## Arabidopsis thaliana RPL3B – Large ribosomal subunit protein uL3m

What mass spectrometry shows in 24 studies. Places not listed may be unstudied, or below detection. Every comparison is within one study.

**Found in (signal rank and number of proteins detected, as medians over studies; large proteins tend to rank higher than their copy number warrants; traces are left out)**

- mature pollen | rank 1100 of 3700 (1 study)
- cell suspension culture | rank 1700 of 4800 (1 study)
- embryo | rank 1200 of 1900 (1 study)
- cultured cells | rank 1700 of 3500 (3 studies, 1500 to 4000)
- seedling | rank 2600 of 5400 (4 studies, 2400 to 3200)
- root | rank 3000 of 6600 (5 studies, 2200 to 4200)
- leaf | rank 2400 of 4300 (1 study)
- whole plant | rank 3100 of 6500 (3 studies, 2600 to 3300)
- seed | rank 4200 of 7800 (1 study)

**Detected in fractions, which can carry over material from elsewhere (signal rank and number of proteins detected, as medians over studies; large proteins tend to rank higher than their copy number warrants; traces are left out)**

- seed, monosomes | rank 730 of 6300 (1 study)
- cultured cells, clathrin-coated vesicles | rank 720 of 3400 (1 study)
- cell suspension culture, soluble fraction | rank 1200 of 6000 (1 study)

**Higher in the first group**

- imbibed (48 h) vs after-ripened seeds, monosomal fraction, in seeds of Arabidopsis thaliana accession Col-0: 2.8× (n=3)
- imbibed (48 h) vs after-ripened seeds, monosomal fraction, in seeds of Arabidopsis thaliana accession Cvi-0: 4.7× (n=3)
- lon1-1 mutant vs wild type Col-0, in 8-day-old dark-grown seedlings of Arabidopsis thaliana: 2.2× (n=3)
- carbon starvation vs control with carbon, in atg5 knockout, in Arabidopsis thaliana plants: 1.6× (n=4)
- carbon starvation vs control with carbon, in atg8 nine-gene mutant, in Arabidopsis thaliana plants: 1.5× (n=4)

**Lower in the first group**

- Cvi-0 vs Col-0, imbibed seeds, monosomal fraction, in seeds of Arabidopsis thaliana accession Cvi-0 vs seeds of Arabidopsis thaliana accession Col-0: 4.1× (n=3)
- Cvi-0 vs Col-0, imbibed seeds, polysomal fraction, in seeds of Arabidopsis thaliana accession Cvi-0 vs seeds of Arabidopsis thaliana accession Col-0: 4× (n=3)
- nitrogen starvation vs control with nitrogen, in atg5 knockout, in Arabidopsis thaliana plants: 2.3× (n=4)

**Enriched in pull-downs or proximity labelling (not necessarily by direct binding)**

- mtIF3-HA pull-down vs wild-type control pull-down, in anti-HA pull-downs from mitochondria purified from Arabidopsis thaliana: 9.6× (n=2)